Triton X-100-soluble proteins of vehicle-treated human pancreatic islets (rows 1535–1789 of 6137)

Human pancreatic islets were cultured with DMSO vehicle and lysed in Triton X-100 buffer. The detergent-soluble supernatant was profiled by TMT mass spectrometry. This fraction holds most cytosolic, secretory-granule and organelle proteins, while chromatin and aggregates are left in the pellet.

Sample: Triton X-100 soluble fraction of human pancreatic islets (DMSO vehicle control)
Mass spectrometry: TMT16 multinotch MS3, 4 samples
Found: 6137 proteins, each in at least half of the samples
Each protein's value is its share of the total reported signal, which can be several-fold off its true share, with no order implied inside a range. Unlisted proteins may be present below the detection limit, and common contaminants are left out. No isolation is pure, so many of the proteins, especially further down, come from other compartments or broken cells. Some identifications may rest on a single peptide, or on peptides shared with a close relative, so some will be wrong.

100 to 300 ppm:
ATP-binding cassette sub-family F member 1 (ABCF1): annotated in: cytoplasm and nucleus; Lysophosphatidylserine lipase ABHD12 (ABHD12): annotated in: endoplasmic reticulum; Phosphatidylserine lipase ABHD16A (ABHD16A): annotated in: membrane; Short-chain specific acyl-CoA dehydrogenase, mitochondrial (ACADS): annotated in: mitochondrion; Acylphosphatase-2 (ACYP2); Arf-GAP domain and FG repeat-containing protein 1 (AGFG1): annotated in: nucleus and cytoplasmic vesicle; AH receptor-interacting protein (AIP): annotated in: cytoplasm; Aldehyde dehydrogenase family 3 member A2 (ALDH3A2): annotated in: microsome membrane and endoplasmic reticulum; AP-3 complex subunit delta-1 (AP3D1): annotated in: cytoplasm and Golgi; Bcl-2-like protein 13 (BCL2L13): annotated in: mitochondrion and nucleus; Bromodomain-containing protein 4 (BRD4): annotated in: nucleus and chromosome.
Cullin-associated NEDD8-dissociated protein 2 (CAND2): annotated in: nucleus; Cysteine--tRNA ligase, cytoplasmic (CARS1): annotated in: cytoplasm; Cell cycle and apoptosis regulator protein 2 (CCAR2): annotated in: nucleus and cytoplasm; Coiled-coil domain-containing protein 25 (CCDC25): annotated in: cell membrane and endomembrane system; Cap-specific mRNA (nucleoside-2'-O-)-methyltransferase 1 (CMTR1): annotated in: nucleus; Cleavage and polyadenylation specificity factor subunit 6 (CPSF6): annotated in: nucleus and nucleoplasm; Protein disulfide isomerase CRELD1 (CRELD1): annotated in: membrane; Chymotrypsinogen B2 (CTRB2): annotated in: secreted and extracellular space; Protein CutA (CUTA); Dolichyl-diphosphooligosaccharide--protein glycosyltransferase subunit DAD1 (DAD1): annotated in: endoplasmic reticulum; Aromatic-L-amino-acid decarboxylase (DDC).
7-dehydrocholesterol reductase (DHCR7): annotated in: endoplasmic reticulum; ATP-dependent RNA helicase DHX29 (DHX29): annotated in: cytoplasm; DnaJ homolog subfamily A member 2 (DNAJA2): annotated in: membrane; Dihydropyrimidinase-related protein 3 (DPYSL3): annotated in: cytoplasm and cell projection; Transcription factor E2F7 (E2F7): annotated in: nucleus; EH domain-containing protein 1 (EHD1): annotated in: recycling endosome membrane and early endosome membrane; Eukaryotic translation initiation factor 5B (EIF5B): annotated in: cytoplasm; Eukaryotic translation initiation factor 6 (EIF6): annotated in: cytoplasm and nucleus; Fatty acyl-CoA reductase 1 (FAR1): annotated in: peroxisome; Polypeptide N-acetylgalactosaminyltransferase 2 (GALNT2): annotated in: Golgi and secreted; GTP cyclohydrolase 1 (GCH1): annotated in: cytoplasm and nucleus.
Guanine nucleotide-binding protein subunit alpha-11 (GNA11): annotated in: cell membrane and cytoplasm; Guanine nucleotide-binding protein G(I)/G(S)/G(O) subunit gamma-4 (GNG4): annotated in: cell membrane; Glutathione peroxidase 3 (GPX3): annotated in: secreted; Eukaryotic peptide chain release factor GTP-binding subunit ERF3A (GSPT1); Maleylacetoacetate isomerase (GSTZ1): annotated in: cytoplasm; Guanosine-3',5'-bis(diphosphate) 3'-pyrophosphohydrolase MESH1 (HDDC3); Haloacid dehalogenase-like hydrolase domain-containing protein 3 (HDHD3); Heme oxygenase 2 (HMOX2): annotated in: microsome membrane and endoplasmic reticulum; Heterogeneous nuclear ribonucleoprotein A0 (HNRNPA0): annotated in: nucleus; Heat shock 70 kDa protein 4L (HSPA4L): annotated in: cytoplasm and nucleus; Basement membrane-specific heparan sulfate proteoglycan core protein (HSPG2): annotated in: secreted and extracellular space.
Insulin-like growth factor-binding protein 2 (IGFBP2): annotated in: secreted; Alpha-ketoglutarate dehydrogenase component 4 (KGD4): annotated in: mitochondrion; Kinesin heavy chain isoform 5C (KIF5C): annotated in: cytoplasm and cytoskeleton; Protein LSM12 (LSM12): annotated in: cytoplasm; Lysophospholipase-like protein 1 (LYPLAL1): annotated in: cytoplasm and cytosol; Melanoma-associated antigen D2 (MAGED2); Muscleblind-like protein 1 (MBNL1): annotated in: nucleus and cytoplasm; Mapk-regulated corepressor-interacting protein 1 (MCRIP1): annotated in: nucleus and cytoplasm; Small ribosomal subunit protein mS26 (MRPS26): annotated in: mitochondrion; Mitochondrial carrier homolog 1 (MTCH1): annotated in: mitochondrion; Gamma-soluble NSF attachment protein (NAPG): annotated in: membrane and Golgi.
NBAS subunit of NRZ tethering complex (NBAS): annotated in: cytoplasm and endoplasmic reticulum; Acyl carrier protein, mitochondrial (NDUFAB1): annotated in: mitochondrion; NADH dehydrogenase [ubiquinone] iron-sulfur protein 5 (NDUFS5): annotated in: mitochondrion; Nidogen-1 (NID1): annotated in: secreted and extracellular space; NIF3-like protein 1 (NIF3L1): annotated in: cytoplasm and nucleus; Nicotinamide/nicotinic acid mononucleotide adenylyltransferase 1 (NMNAT1): annotated in: nucleus; Glycylpeptide N-tetradecanoyltransferase 1 (NMT1): annotated in: cytoplasm and cytosol; NSFL1 cofactor p47 (NSFL1C): annotated in: nucleus and Golgi; Oligosaccharyltransferase complex subunit OSTC (OSTC): annotated in: endoplasmic reticulum and membrane; Protein PALS1 (PALS1): annotated in: Golgi and cell membrane; Protein PALS2 (PALS2): annotated in: membrane.
Serine/threonine-protein phosphatase 6 catalytic subunit (PPP6C): annotated in: mitochondrion and cytoplasm; Proteasome subunit alpha type-2 (PSMA2): annotated in: cytoplasm and nucleus; Proteasome subunit alpha type-4 (PSMA4): annotated in: cytoplasm and nucleus; Proteasome subunit beta type-5 (PSMB5): annotated in: cytoplasm and nucleus; Ras-related protein Rab-5B (RAB5B): annotated in: cell membrane and early endosome membrane; Serine hydrolase RBBP9 (RBBP9); RNA-binding protein 12 (RBM12): annotated in: nucleus; RNA-binding protein 14 (RBM14): annotated in: nucleus and nucleolus; Protein RCC2 (RCC2): annotated in: nucleus and nucleolus; Regenerating islet-derived protein 3-alpha (REG3A): annotated in: secreted; Replication protein A 70 kDa DNA-binding subunit (RPA1): annotated in: nucleus and pml body.
Rab effector Noc2 (RPH3AL): annotated in: cytoplasm and cytoplasmic vesicle; Large ribosomal subunit protein eL43 (RPL37A): annotated in: cytoplasm; Protein RUFY3 (RUFY3): annotated in: cytoplasm and endomembrane system; RuvB-like 1 (RUVBL1): annotated in: nucleus and nucleoplasm; Protein S100-A13 (S100A13): annotated in: cytoplasm and secreted; Sorting and assembly machinery component 50 homolog (SAMM50): annotated in: mitochondrion and cytoplasm; Secretory carrier-associated membrane protein 3 (SCAMP3): annotated in: membrane; Endophilin-B2 (SH3GLB2): annotated in: cytoplasm; STE20-like serine/threonine-protein kinase (SLK): annotated in: cytoplasm; SWI/SNF complex subunit SMARCC2 (SMARCC2): annotated in: nucleus; Sorting nexin-30 (SNX30): annotated in: early endosome membrane.
Maspardin (SPG21): annotated in: cytoplasm and cytosol; Signal recognition particle receptor subunit alpha (SRPRA): annotated in: endoplasmic reticulum; Syntaxin-12 (STX12): annotated in: endosome membrane and Golgi; FACT complex subunit SPT16 (SUPT16H): annotated in: nucleus and chromosome; Synaptotagmin-5 (SYT5): annotated in: cytoplasmic vesicle and secretory vesicle; Transducin beta-like protein 2 (TBL2); Transcription elongation factor A protein 1 (TCEA1): annotated in: nucleus; tRNA (guanine(6)-N(2))-methyltransferase THUMP3 (THUMPD3): annotated in: cytoplasm; Mitochondrial import inner membrane translocase subunit Tim9 (TIMM9): annotated in: mitochondrion; Ubiquitin carboxyl-terminal hydrolase isozyme L3 (UCHL3): annotated in: cytoplasm; Vasodilator-stimulated phosphoprotein (VASP): annotated in: cytoplasm and cytoskeleton.
Villin-1 (VIL1): annotated in: cytoplasm and cytoskeleton.

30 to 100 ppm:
Alpha-2-macroglobulin (A2M): annotated in: secreted; Actin-binding LIM protein 1 (ABLIM1): annotated in: cytoplasm and cytoskeleton; Active breakpoint cluster region-related protein (ABR): annotated in: cell projection and dendritic spine; Short/branched chain specific acyl-CoA dehydrogenase, mitochondrial (ACADSB): annotated in: mitochondrion; Lysosomal acid phosphatase (ACP2): annotated in: lysosome; Beta-centractin (ACTR1B): annotated in: cytoplasm and cytoskeleton; Fructose-bisphosphate aldolase B (ALDOB): annotated in: cytoplasm and cytosol; Alpha-1,3/1,6-mannosyltransferase ALG2 (ALG2): annotated in: endoplasmic reticulum; Amine oxidase [copper-containing] 3 (AOC3): annotated in: cell membrane; AP-1 complex subunit mu-1 (AP1M1): annotated in: Golgi and cytoplasmic vesicle; AP-3 complex subunit mu-1 (AP3M1): annotated in: Golgi and cytoplasmic vesicle membrane; Apolipoprotein C-III (APOC3): annotated in: secreted; MICOS complex subunit MIC27 (APOOL): annotated in: mitochondrion; ADP-ribosylation factor 5 (ARF5): annotated in: Golgi and cytoplasm; Brefeldin A-inhibited guanine nucleotide-exchange protein 3 (ARFGEF3): annotated in: cytoplasm and cytoplasmic vesicle; Armadillo repeat-containing protein 1 (ARMC1): annotated in: cytoplasm and mitochondrion; Probable bifunctional dTTP/UTP pyrophosphatase/methyltransferase protein (ASMTL); Asparagine synthetase [glutamine-hydrolyzing] (ASNS); Endoplasmic reticulum transmembrane helix translocase (ATP13A1): annotated in: endoplasmic reticulum; Phospholipid-transporting ATPase IA (ATP8A1): annotated in: cytoplasmic vesicle and secretory vesicle; Ataxin-2-like protein (ATXN2L): annotated in: membrane and cytoplasm; BRO1 domain-containing protein BROX (BROX): annotated in: nucleus; Copper chaperone for superoxide dismutase (CCS): annotated in: cytoplasm; Chloride intracellular channel protein 4 (CLIC4): annotated in: cytoplasm and cytoskeleton.
Conserved oligomeric Golgi complex subunit 5 (COG5): annotated in: cytoplasm and cytosol; Collagen alpha-1(I) chain (COL1A1): annotated in: secreted and extracellular space; Catechol O-methyltransferase domain-containing protein 1 (COMTD1): annotated in: membrane; Carnitine O-palmitoyltransferase 1, liver isoform (CPT1A): annotated in: mitochondrion; Protein disulfide isomerase CRELD2 (CRELD2): annotated in: endoplasmic reticulum; Very large A-kinase anchor protein (CRYBG3); Casein kinase II subunit alpha (CSNK2A1): annotated in: nucleus; Cullin-3 (CUL3): annotated in: nucleus and Golgi; Cullin-5 (CUL5): annotated in: nucleus; Transmembrane ascorbate-dependent reductase CYB561 (CYB561): annotated in: cytoplasmic vesicle and secretory vesicle; Cytoplasmic FMR1-interacting protein 1 (CYFIP1): annotated in: cytoplasm and perinuclear region; CXXC motif containing zinc binding protein (CZIB); Aspartate--tRNA ligase, mitochondrial (DARS2): annotated in: mitochondrion; Putative hydrolase DDAH2 (DDAH2): annotated in: cytoplasm and mitochondrion; ATP-dependent RNA helicase DDX3X (DDX3X): annotated in: cell membrane and nucleus; DNA fragmentation factor subunit alpha (DFFA): annotated in: cytoplasm; Pre-mRNA-splicing factor ATP-dependent RNA helicase DHX16 (DHX16): annotated in: nucleus and nucleoplasm; DnaJ homolog subfamily B member 1 (DNAJB1): annotated in: cytoplasm and nucleus; DnaJ homolog subfamily C member 12 (DNAJC12): annotated in: cytoplasm; Dipeptidyl peptidase 4 (DPP4): annotated in: secreted and cell membrane; Deoxyuridine 5'-triphosphate nucleotidohydrolase, mitochondrial (DUT): annotated in: nucleus and mitochondrion; Proteasome adapter and scaffold protein ECM29 (ECPAS): annotated in: endoplasmic reticulum and endosome; 116 kDa U5 small nuclear ribonucleoprotein component (EFTUD2): annotated in: nucleus; Eukaryotic translation initiation factor 4E (EIF4E): annotated in: cytoplasm and p-body.
Elongator complex protein 4 (ELP4): annotated in: cytoplasm and nucleus; Echinoderm microtubule-associated protein-like 4 (EML4): annotated in: cytoplasm and cytoskeleton; Band 4.1-like protein 2 (EPB41L2): annotated in: cytoplasm and cytoskeleton; Endoplasmic reticulum-Golgi intermediate compartment protein 1 (ERGIC1): annotated in: endoplasmic reticulum and Golgi; FAS-associated factor 2 (FAF2): annotated in: cytoplasm and lipid droplet; Oxaloacetate tautomerase FAHD2A, mitochondrial (FAHD2A): annotated in: mitochondrion; Protein FAM136A (FAM136A); Fascin (FSCN1): annotated in: cytoplasm and cytosol; Ras GTPase-activating protein-binding protein 2 (G3BP2): annotated in: cytoplasm and stress granule; Protein GOLM2 (GOLM2): annotated in: membrane; Glutathione peroxidase 2 (GPX2): annotated in: cytoplasm and cytosol; Histone deacetylase 1 (HDAC1): annotated in: nucleus; HLA class I histocompatibility antigen, B alpha chain (HLA-B): annotated in: cell membrane and endoplasmic reticulum; (3R)-3-hydroxyacyl-CoA dehydrogenase (HSD17B8): annotated in: mitochondrion; Inter-alpha-trypsin inhibitor heavy chain H4 (ITIH4): annotated in: secreted; Kynurenine--oxoglutarate transaminase 3 (KYAT3); L-2-hydroxyglutarate dehydrogenase, mitochondrial (L2HGDH): annotated in: mitochondrion; La-related protein 1 (LARP1): annotated in: cytoplasm and cytoplasmic granule; Galectin-4 (LGALS4); LIM and senescent cell antigen-like-containing domain protein 1 (LIMS1): annotated in: cell junction and focal adhesion; Lipase maturation factor 2 (LMF2): annotated in: endoplasmic reticulum; U6 snRNA-associated Sm-like protein LSm2 (LSM2): annotated in: nucleus; Acyl-protein thioesterase 1 (LYPLA1): annotated in: cytoplasm and cell membrane; Microtubule-actin cross-linking factor 1, isoforms 1/2/3/4/5 (MACF1): annotated in: cytoplasm and cytoskeleton.
Dolichyl-diphosphooligosaccharide--protein glycosyltransferase subunit MAGT1 (MAGT1): annotated in: cell membrane and endoplasmic reticulum; Lysosomal alpha-mannosidase (MAN2B1): annotated in: lysosome; Methylmalonyl-CoA epimerase, mitochondrial (MCEE): annotated in: mitochondrion; Microsomal glutathione S-transferase 2 (MGST2): annotated in: endoplasmic reticulum and microsome membrane; Transport and Golgi organization protein 1 homolog (MIA3): annotated in: endoplasmic reticulum; ATPase MORC2 (MORC2): annotated in: nucleus and cytoplasm; Maestro heat-like repeat-containing protein family member 1 (MROH1): annotated in: lysosome; Large ribosomal subunit protein bL21m (MRPL21): annotated in: mitochondrion; c-Myc-binding protein (MYCBP): annotated in: cytoplasm and nucleus; Myosin-14 (MYH14); N-alpha-acetyltransferase 15, NatA auxiliary subunit (NAA15): annotated in: cytoplasm and nucleus; Alpha-N-acetylglucosaminidase (NAGLU): annotated in: lysosome; Nuclear autoantigenic sperm protein (NASP): annotated in: cytoplasm and nucleus; Neutral cholesterol ester hydrolase 1 (NCEH1): annotated in: cell membrane and microsome; NADH dehydrogenase [ubiquinone] 1 alpha subcomplex subunit 7 (NDUFA7): annotated in: mitochondrion; NADH dehydrogenase [ubiquinone] 1 alpha subcomplex assembly factor 2 (NDUFAF2): annotated in: mitochondrion; NADH dehydrogenase [ubiquinone] 1 beta subcomplex subunit 5, mitochondrial (NDUFB5): annotated in: mitochondrion; NADH dehydrogenase [ubiquinone] iron-sulfur protein 4, mitochondrial (NDUFS4): annotated in: mitochondrion; NHL repeat-containing protein 2 (NHLRC2): annotated in: cytoplasm and cytosol; Nitric oxide synthase-interacting protein (NOSIP): annotated in: cytoplasm and nucleus; Nuclear protein localization protein 4 homolog (NPLOC4): annotated in: cytoplasm and cytosol; 5'(3')-deoxyribonucleotidase, cytosolic type (NT5C): annotated in: cytoplasm; Cytosolic 5'-nucleotidase 3A (NT5C3A): annotated in: cytoplasm and endoplasmic reticulum; Inactive ubiquitin thioesterase OTULINL (OTULINL): annotated in: cytoplasm and endoplasmic reticulum.
Palladin (PALLD): annotated in: cytoplasm and cytoskeleton; Bifunctional 3'-phosphoadenosine 5'-phosphosulfate synthase 1 (PAPSS1); Propionyl-CoA carboxylase beta chain, mitochondrial (PCCB): annotated in: mitochondrion; Prenylcysteine oxidase 1-like (PCYOX1L): annotated in: secreted; Programmed cell death protein 4 (PDCD4): annotated in: nucleus and cytoplasm; PDZ and LIM domain protein 7 (PDLIM7): annotated in: cytoplasm and cytoskeleton; Prefoldin subunit 5 (PFDN5): annotated in: nucleus and cytoplasm; D-3-phosphoglycerate dehydrogenase (PHGDH); Pirin (PIR): annotated in: nucleus and cytoplasm; Phosphomevalonate kinase (PMVK): annotated in: cytoplasm and cytosol; Peptidyl-prolyl cis-trans isomerase D (PPID): annotated in: cytoplasm and nucleus; Peptidyl-prolyl cis-trans isomerase F, mitochondrial (PPIF): annotated in: mitochondrion; Protein phosphatase 1G (PPM1G): annotated in: cytoplasm and membrane; Serine/threonine-protein phosphatase 2A catalytic subunit beta isoform (PPP2CB): annotated in: cytoplasm and nucleus; Calcineurin subunit B type 1 (PPP3R1): annotated in: cytoplasm and cytosol; Guanine nucleotide-exchange factor SEC12 (PREB): annotated in: endoplasmic reticulum and nucleus; cAMP-dependent protein kinase type I-alpha regulatory subunit (PRKAR1A): annotated in: cell membrane; Protein kinase C alpha type (PRKCA): annotated in: cytoplasm and cell membrane; Tyrosine-protein phosphatase non-receptor type 23 (PTPN23): annotated in: nucleus and cytoplasm; Receptor-type tyrosine-protein phosphatase F (PTPRF): annotated in: membrane; Pyrroline-5-carboxylate reductase 2 (PYCR2): annotated in: cytoplasm and mitochondrion; Queuosine 5'-phosphate N-glycosylase/hydrolase (QNG1); Ras-related protein Rab-35 (RAB35): annotated in: cell membrane and membrane; Rab3 GTPase-activating protein non-catalytic subunit (RAB3GAP2): annotated in: cytoplasm and endoplasmic reticulum.
Prenylated Rab acceptor protein 1 (RABAC1): annotated in: cell membrane and cytoplasm; Ras-related protein Rap-1b (RAP1B): annotated in: cell membrane and cytoplasm; RNA-binding protein 8A (RBM8A): annotated in: nucleus and cytoplasm; RNA-binding motif protein, X chromosome (RBMX): annotated in: nucleus; Mitochondrial Rho GTPase 1 (RHOT1): annotated in: mitochondrion; Replication protein A 32 kDa subunit (RPA2): annotated in: nucleus and pml body; Stromal cell-derived factor 2-like protein 1 (SDF2L1): annotated in: endoplasmic reticulum; Protein transport protein Sec16A (SEC16A): annotated in: endoplasmic reticulum and Golgi; Protein sel-1 homolog 1 (SEL1L): annotated in: endoplasmic reticulum; Selenide, water dikinase 2 (SEPHS2); Proton-coupled zinc antiporter SLC30A8 (SLC30A8): annotated in: cytoplasmic vesicle and secretory vesicle membrane; Spermine synthase (SMS); NHP2-like protein 1 (SNU13): annotated in: nucleus and nucleolus; Serine/arginine-rich splicing factor 5 (SRSF5): annotated in: nucleus; Stromal interaction molecule 1 (STIM1): annotated in: cell membrane and endoplasmic reticulum; Syntaxin-7 (STX7): annotated in: early endosome membrane; Syntaxin-binding protein 5 (STXBP5): annotated in: cytoplasm and cell membrane; TBC1 domain family member 24 (TBC1D24): annotated in: cell membrane and cytoplasm; FAST kinase domain-containing protein 4 (TBRG4): annotated in: mitochondrion; Transferrin receptor protein 1 (TFRC): annotated in: cell membrane and melanosome; Mitochondrial import inner membrane translocase subunit Tim10 (TIMM10): annotated in: mitochondrion; Transmembrane protein 163 (TMEM163): annotated in: cytoplasmic vesicle and secretory vesicle; Cell cycle control protein 50A (TMEM30A): annotated in: membrane and cell membrane; Mitochondrial import receptor subunit TOM22 homolog (TOMM22): annotated in: mitochondrion.
DNA topoisomerase 1 (TOP1): annotated in: nucleus and nucleolus; Trafficking protein particle complex subunit 3 (TRAPPC3): annotated in: Golgi and endoplasmic reticulum; Multifunctional methyltransferase subunit TRM112-like protein (TRMT112): annotated in: nucleus and nucleoplasm; Splicing factor U2AF 35 kDa subunit (U2AF1): annotated in: nucleus; Ubiquitin-like modifier-activating enzyme 5 (UBA5): annotated in: cytoplasm and nucleus; Ubiquitin carboxyl-terminal hydrolase isozyme L5 (UCHL5): annotated in: cytoplasm and nucleus; Ubiquitin recognition factor in ER-associated degradation protein 1 (UFD1): annotated in: nucleus and cytoplasm; Vacuolar protein sorting-associated protein 4A (VPS4A): annotated in: late endosome membrane and midbody; Vacuolar protein sorting-associated protein VTA1 homolog (VTA1): annotated in: cytoplasm and endosome membrane; Synaptobrevin homolog YKT6 (YKT6): annotated in: cytoplasm and cytosol; Zyxin (ZYX): annotated in: cytoplasm and cytoskeleton.